Title: Xenopus tropicalis sec61a1 (Sec61 alpha 1 subunit (S. cerevisiae))

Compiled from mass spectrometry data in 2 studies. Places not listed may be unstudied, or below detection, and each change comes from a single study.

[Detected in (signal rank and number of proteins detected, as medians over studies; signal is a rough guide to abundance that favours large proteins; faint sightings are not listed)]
- back skin; rank 150 of 2100 (1 study)
- toe tip with claw; rank 490 of 2100 (1 study)
- embryo; rank 840 of 1900 (1 study)
- toe tip; rank 1300 of 2300 (1 study)